Title: Mus musculus Q8K207 Uncharacterized protein C1orf21 homolog

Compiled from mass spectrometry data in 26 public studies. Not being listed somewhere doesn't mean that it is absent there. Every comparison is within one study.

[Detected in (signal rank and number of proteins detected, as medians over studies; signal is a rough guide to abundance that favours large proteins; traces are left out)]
  cerebral cortex; rank 3000 of 7000 (3 studies, 2500 to 3100)
  hypothalamus; rank 3400 of 6700 (2 studies, 2800 to 4000)
  brain; rank 3900 of 8300 (3 studies, 3600 to 5100)
  retina; rank 3600 of 6100 (2 studies, 2600 to 4700)
  cerebellum; rank 4000 of 6900 (3 studies, 3100 to 4200)
  hippocampus; rank 4200 of 7500 (4 studies, 3000 to 5400)
  cardiac outflow tract; rank 4000 of 6200 (1 study)
  spinal cord stem cell cultures; rank 4600 of 7700 (1 study)
  hippocampal neurons; rank 4900 of 8000 (1 study)
  glomerulus; rank 4400 of 6300 (1 study)
  cortical neurons; rank 4800 of 6900 (1 study)
  striatum; rank 5700 of 8800 (1 study)

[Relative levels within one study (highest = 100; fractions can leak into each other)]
  fractions of 4T1 cells: small extracellular vesicles 100, motile vesicles 18, large extracellular vesicles 14, 2800 g pellet 9

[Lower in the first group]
  primary CD4+ T cells from mice transduced with an empty vector; CD3/CD28 activation for 24 h vs non-stimulated, empty vector: 2.1-fold (n=4)
  primary CD4+ T cells from mice transduced with an empty vector; CD3/CD28 activation for 48 h vs non-stimulated, empty vector: 3.1-fold (n=4)
  isolated glomeruli of mice; anti-THSD7A IgG vs control IgG, in wild-type mice: 1.6-fold (n=7)

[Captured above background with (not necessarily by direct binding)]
  biotin-phenol proximity-labeled streptavidin pull-downs from AAV-infected primary mouse cortical neurons; APEX2-CDK3 proximity labeling vs control AAV: 3.8-fold (n=3)
  microcystin-LR bead pull-downs from mouse embryonic fibroblasts; microcystin-LR beads vs empty beads, double knockout cells: 4.5-fold (n=3)
  primary hippocampal neurons from wild-type neonatal mice cultured to DIV12, biotinylated by antibody-guided proximity labeling; anti-IgLON5 antibody-induced IgLON5 cluster proximity labeling vs control IgG labeling: quantified only in anti-IgLON5 (n=4)

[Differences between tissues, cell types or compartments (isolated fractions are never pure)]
  extracellular vesicles from mouse 4T1 breast cancer cells; MoVes vs small EVs: 5-fold lower (n=3)
  Mus musculus T-cell blasts; TIS vs parental cell lysate: quantified only in CD4 TIS (n=3)

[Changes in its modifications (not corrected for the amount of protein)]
  Y113 phosphotyrosine (Q8K207): mouse NMuMG mammary epithelial cells stably expressing the indicated construct; Fgfr2 lacking exon 18 vs full-length Fgfr2: 2.9-fold higher (n=3)